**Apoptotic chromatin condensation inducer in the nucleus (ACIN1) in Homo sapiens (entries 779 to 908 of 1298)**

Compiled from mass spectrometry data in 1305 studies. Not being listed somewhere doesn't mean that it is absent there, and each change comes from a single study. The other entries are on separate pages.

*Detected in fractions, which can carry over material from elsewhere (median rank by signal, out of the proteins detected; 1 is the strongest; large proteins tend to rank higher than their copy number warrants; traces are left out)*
  KU812 cells, RNA-binding proteome — #160 of 1400 (1 study)
  HEK293 cells, nucleoplasm — #280 of 3700 (2 studies, 160 to 400)
  HCT116 cells, nucleus — #260 of 3100 (4 studies, 80 to 490)
  glioblastoma cells, culture medium — #230 of 2400 (1 study)
  K562 cells, NP-40-soluble fraction — #390 of 5400 (1 study)
  HEK293 cells, nucleus — #190 of 1200 (1 study)
  foreskin fibroblasts, nucleus — #370 of 4500 (1 study)
  U2OS cells, microtubule-enriched residue — #300 of 2800 (1 study)
  A549 cells, nucleus — #250 of 1500 (1 study)
  coronary artery endothelial cells, nucleus — #220 of 1200 (1 study)
  MDA-MB-231 cells, nucleus — #450 of 4600 (1 study)
  MDS-L cells, nucleus — #330 of 2400 (1 study)
  naive pluripotent stem cells, chromatin — #520 of 5600 (1 study)
  kidney organoids, extracellular matrix — #420 of 3500 (1 study)
  U2OS cells, nucleus — #340 of 2300 (2 studies, 220 to 460)
  HEK293T cells, microsomes — #570 of 6400 (1 study)
  Huh7 cells, cytoplasm — #550 of 5700 (1 study)
  HCT116 cells, cytoplasm — #470 of 3200 (1 study)
  stomach, ultrafiltrate below 10 kDa — #340 of 1700 (1 study)
  kidney tubulointerstitium, extracellular matrix-enriched fraction — #330 of 1500 (1 study)
  PC-3 cells, membranes — #630 of 4600 (1 study)
  hippocampus, lysis buffer extract — #650 of 4300 (1 study)
  retina, lysis buffer extract — #690 of 4400 (1 study)
  BxPC-3 cells, culture medium — #530 of 2600 (1 study)
  BLaER1 cells, chromatin — #750 of 4800 (1 study)
  HCT116 cells, membranes — #530 of 2400 (1 study)
  HCT116 cells, culture medium — #590 of 2500 (1 study)
  LS1034 cells, culture medium — #940 of 5700 (1 study)
  hippocampus, RIPA buffer extract — #840 of 4200 (1 study)
  HBEC34-KT cells, culture medium — #960 of 5000 (1 study)
  pancreatic cancer cell lines, cell surface — #820 of 3600 (1 study)
  engineered vascular tissue, ECM-enriched extract (guanidine) — #1200 of 7800 (1 study)
  KM12L4a cells, culture medium — #770 of 2700 (1 study)
  fetal cortex cerebroids, soluble ECM fraction — #780 of 2800 (1 study)
  fetal cortex cerebroids, cellular CHAPS-soluble fraction — #780 of 2700 (1 study)
  rhabdomyosarcoma cells, membranes — #990 of 4500 (1 study)
  fibroblasts, organelles — #1200 of 6700 (1 study)
  kidney organoids, cellular fraction — #1000 of 4100 (1 study)
  retina, RIPA buffer extract — #1100 of 4600 (1 study)
  iPSC-derived cardiac fibroblast matrix, decellularized extracellular matrix — #1200 of 5700 (1 study)
  HEK293 cells, cytosol — #980 of 3500 (1 study)
  HEK293T cells, extracellular vesicles — #1100 of 4200 (1 study)
  MDA-MB-231 cells, cytosol — #1100 of 4200 (1 study)
  cerebral cortex, microvessels — #1400 of 6100 (1 study)
  IMR-90 cells, insoluble fraction — #1600 of 7300 (1 study)
  engineered vascular tissue, soluble extract — #1700 of 8100 (1 study)
  glioblastoma cells, mitochondria-associated membranes — #2100 of 7500 (1 study)

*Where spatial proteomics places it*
  nucleus — U2OS cells, NCI-H1568 cells, NCI-H2009 cells, NCI-H727 cells, HEK293 cells, SGBS preadipocytes, CFBE41o- cells
  nucleus, including speckles — HCC827 cells, NCI-H322 cells

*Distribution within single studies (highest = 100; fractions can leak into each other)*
  bone cancer cell lines 100, haematopoietic and lymphoid cancer cell lines 90, endometrium cancer cell lines 88, prostate cancer cell lines 77, down to thyroid cancer cells 37
  embryonic stem cells 100, embryoid bodies 95, foreskin fibroblasts 58
  embryonic stem cells 100, 2102Ep cells 70, foreskin fibroblasts 21
  induced pluripotent stem cells 100, iPSC-derived endothelial cells 31, HUVEC 23
  stromal vascular fraction 100, white adipose tissue 63, adipocytes 25
  HuH-1 cells 100, Hep3B cells 92, Huh7 cells 91, HepG2 cells 83, down to SNU-182 cells 49
  K562 cells 100, MCF7 cells 90, Jurkat cells 89, NCI-H2030 cells 73, down to BLM cells 45
  HPAC cells 100, SW1990 cells 94, AsPC-1 cells 79, PANC-1 cells 68, down to Panc 10.05 cells 45
  astrocytes membranes 100, GIN8 cells membranes 28
  IGROV1 cells 100, A2780 cells 75, CaOV3 cells 71, KURAMOCHI cells 64, down to NIH:OVCAR-3 cells 47
  fractions of neural stem cells: nucleus 100, whole 9, cytosol 7
  fractions of HEK293T cells: whole 100, microsomes 72, REEP5-positive ER membrane vesicles 33
  fractions of MDA-MB-231 cells: small extracellular vesicles 100, blebbisomes 62, large extracellular vesicles 49, motile vesicles 30

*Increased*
  3D culture vs 2D adherent culture, control shGFP cells [human A673 Ewing sarcoma cells]: 1.4x (n=3)
  SARS-CoV-2 infection vs mock [primary human brain astrocytes cultured from healthy cortical tissue]: 1.4x (n=3)
  HIV-1 and SARS-CoV-2 co-infection vs mock [primary human brain astrocytes cultured from healthy cortical tissue]: 1.7x (n=3)
  50 µM morphine (24 h) vs untreated [extracellular vesicles released by primary human brain microvascular endothelial cells grown in culture]: 2.1x (n=3)
  triple-negative breast tumor vs matched adjacent non-tumor tissue [surgically resected breast tissue from patients with triple-negative breast cancer]: 1.7x (n=9)
  BT-549 triple-negative breast cancer cells vs non-tumorigenic MCF-10A cells [human BT-549 breast cancer cells vs human MCF-10A breast epithelial cells]: 1.5x (n=9)
  day 25 vs day 0 of differentiation [human cerebral organoids derived from stem cells]: 1.3x (n=4)
  colorectal cancer tumor vs adjacent normal tissue [colon tissue from colorectal cancer patients]: 1.5x (n=45)
  Barrett's esophagus vs normal esophagus [esophageal biopsies from humans]: 3.9x (n=5)
  neoplastic parenchyma vs histologically healthy acinar parenchyma [microdissected parenchymal regions of pancreas from pancreatic ductal adenocarcinoma patients]: 1.8x (n=9)
  cerebral amyloid angiopathy vs non-demented controls (Braak 0-3) [frontal cortex tissue homogenates from human donors]: 1.7x (n=5)
  cPDS vs untreated [human HEK293T cells]: 1.5x (n=5)
  50 µM mitragynine (24 h) vs DMSO vehicle [human HT-29 colorectal adenocarcinoma cells]: 1.6x (n=5)
  poliovirus (3 h) vs mock [polysomes isolated from human Huh7 cells]: 3.1x (n=3)
  poliovirus (4 h) vs mock [polysomes isolated from human Huh7 cells]: 3.8x (n=3)
  day 5 vs day 0 of doxycycline-induced NGN3 differentiation [human NGN3-inducible iPSC-derived neurons (NGN3m line) differentiated in culture]: 1.5x (n=3)
  hepatocellular carcinoma tumor vs adjacent non-tumor tissue [liver tissue from patients with hepatocellular carcinoma]: 1.6x (n=124)
  lymphocyte-rich hepatocellular carcinoma vs adjacent normal tissue [formalin-fixed paraffin-embedded liver tissue from patients with hepatocellular carcinoma]: 1.7x (n=13)
  TA shRNA knockdown vs wild type (10 days) [human MKL-1 Merkel cell carcinoma cells]: 1.5x (n=3)
  pancreatoblastoma vs normal [formalin-fixed paraffin-embedded pancreas tissue from people]: 1.9x (n=9)
  synovial sarcoma vs undifferentiated pleomorphic sarcoma [formalin-fixed paraffin-embedded soft tissue sarcoma tumours from patients]: 1.6x (n=8)
  oxaliplatin vs untreated, both with scramble siRNA [human SW620 colorectal cancer cells]: 2.3x (n=3)
  oxaliplatin vs untreated, both with OGT knockdown [human SW620 colorectal cancer cells]: 1.9x (n=3)
  TNF plus Smac mimetic plus IDN-6556 (7 h) vs untreated [culture supernatant of human U937 cells]: 2.7x (n=4)
  reconditioning with whole blood vs decellularized [tissue-engineered human veins]: 2.1x (n=15)

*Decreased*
  22Rv1 prostate cancer cells vs benign RWPE-1 cells, both in MEM [human 22Rv1 prostate cancer cells vs human RWPE-1 benign prostate epithelial cells]: 2.2x (n=3)
  A922500 (DGAT1 inhibitor, 72 h) vs untreated [human A375 melanoma cells]: 1.6x (n=3)
  bleomycin (60 ug/mL, 72 h) vs DMSO control [human A549 lung adenocarcinoma cells]: 1.6x (n=5)
  osteogenic induction for 14 days vs growth medium (day 0), mock control cells [human ASC/TERT1 adipose-derived mesenchymal stem cells carrying an empty vector]: 1.5x (n=3)
  EBV infection (4 days) vs uninfected [primary B cells isolated from human peripheral blood and cultured]: 1.5x (n=3)
  EBV infection (7 days) vs uninfected [primary B cells isolated from human peripheral blood and cultured]: 1.6x (n=3)
  EBV infection (14 days) vs uninfected [primary B cells isolated from human peripheral blood and cultured]: 1.6x (n=3)
  EBV infection (28 days) vs uninfected [primary B cells isolated from human peripheral blood and cultured]: 1.6x (n=3)
  day 70 vs day 0 of differentiation [human cerebral organoids derived from stem cells]: 1.3x (n=4)
  day 120 vs day 0 of differentiation [human cerebral organoids derived from stem cells]: 1.5x (n=4)
  cortical organoids (IDMA medium) vs undifferentiated iPSCs [10-week cortical organoids differentiated from human induced pluripotent stem cells vs human induced pluripotent stem cells (UCLiOO017-A-1 line)]: 1.8x (n=3)
  cortical organoids (BrainPhys medium) vs undifferentiated iPSCs [10-week cortical organoids differentiated from human induced pluripotent stem cells vs human induced pluripotent stem cells (UCLiOO017-A-1 line)]: 4.6x (n=3)
  60 days of differentiation vs undifferentiated stem cells [human neocortex-derived neuroepithelial stem cell cultures]: 1.7x (n=3)
  90 days of differentiation vs undifferentiated stem cells [human neocortex-derived neuroepithelial stem cell cultures]: 1.9x (n=3)
  V8 protease (24 h) vs vehicle control [culture medium of human HaCaT keratinocytes]: quantified only in vehicle control (n=5)
  MG132 vs DMSO in cysteine-free medium [human HEK293T cells]: 1.6x (n=4)
  ionizing radiation-induced senescence vs proliferating cells [human hTERT RPE-1 retinal pigment epithelial cells]: 2.1x (n=4)
  SARS-CoV infection (48 h) vs mock [human Huh7 hepatoma cells]: 1.4x (n=3)
  dengue virus 2 infection vs mock, in empty-vector control cells [human Huh7.5 hepatoma cells transduced with lentivirus]: 1.7x (n=5)
  day 1 vs day 0 of neuronal differentiation [H9 human embryonic stem cells differentiating into induced neurons by NGN2 induction]: 1.5x (n=2)
  day 2 vs day 0 of neuronal differentiation [H9 human embryonic stem cells differentiating into induced neurons by NGN2 induction]: 1.5x (n=2)
  day 4 vs day 0 of neuronal differentiation [H9 human embryonic stem cells differentiating into induced neurons by NGN2 induction]: 1.4x (n=2)
  day 6 vs day 0 of neuronal differentiation [H9 human embryonic stem cells differentiating into induced neurons by NGN2 induction]: 1.3x (n=2); this study has 3 more such comparisons
  9 days of differentiation vs undifferentiated iPSCs [human iPSC-derived NGN2-induced glial-free excitatory neurons (igNeurons) differentiated from iPSCs]: 4.1x (n=3)
  day 40 neurons vs undifferentiated iPSCs [human iPSC-derived NGN2-induced glial-free excitatory neurons (igNeurons) differentiated from iPSCs]: 18x (n=3)
  day 7 of neuronal induction vs undifferentiated iPSCs [human iPSC-derived cells carrying doxycycline-inducible NGN2, cultured feeder-free]: 1.8x (n=3)
  day 14 of neuronal induction vs undifferentiated iPSCs [human iPSC-derived cells carrying doxycycline-inducible NGN2, cultured feeder-free]: 2.1x (n=3)
  iPSC 201B7 vs parental dermal fibroblasts [human induced pluripotent stem cells 201B7 vs human dermal fibroblasts HDF1388 in culture]: 6.3x (n=3)
  day 60 vs day 5 of maturation, cTnC D65A mutant [human iPSC-derived cardiomyocytes]: 1.8x (n=3)
  iPSC-derived endothelial cells (day 21) vs undifferentiated iPSCs [human iPSC-derived endothelial cells vs human induced pluripotent stem cells]: 2.8x (n=3)
  day 17 of differentiation vs day 0 [human induced pluripotent stem cells differentiated into keratinocytes in culture]: 1.6x (n=5)
  day 21 of differentiation vs day 0 iPSCs [human Ff-I01 iPSCs differentiated into hepatocyte-like cells in 2D culture]: 1.5x (n=3)
  MYLIP knockdown vs non-targeting control [lysosomes isolated by Lyso-IP from human K562 CRISPRi cells (total lysosomal extract)]: 1.6x (n=3)
  ATP6V1E1 knockdown vs non-targeting control [lysosomes isolated by Lyso-IP from human K562 CRISPRi cells (total lysosomal extract)]: 2.3x (n=3)
  imatinib-resistant ImR vs parental K562, both drug-free [human K562 chronic myeloid leukemia cells and their imatinib-resistant derivative ImR]: 1.3x (n=4)
  day 34 vs day 22 of differentiation [kidney organoids differentiated from human induced pluripotent stem cells]: 1.6x (n=3)
  LNCaP prostate cancer cells vs benign RWPE-1 cells, both in MEM [human LNCaP prostate cancer cells vs human RWPE-1 benign prostate epithelial cells]: 2.6x (n=3)
  fibrotic uninvolved airways vs non-fibrotic control airways [airway cells laser-microdissected from human lung tissue sections]: 2.1x (n=6)
  fibrotic honeycomb airways vs non-fibrotic control airways [airway cells laser-microdissected from human lung tissue sections]: 2.6x (n=6)
  M1 macrophages vs monocytes [monocyte-derived myeloid cells from healthy human blood donors vs monocytes from healthy human blood donors]: 1.8x (n=3)
  M2 macrophages vs monocytes [monocyte-derived myeloid cells from healthy human blood donors vs monocytes from healthy human blood donors]: 1.9x (n=3)
  palbociclib (7 days) vs DMSO, in serum-containing medium [human MDA-MB-231 breast cancer cells]: 1.7x (n=2)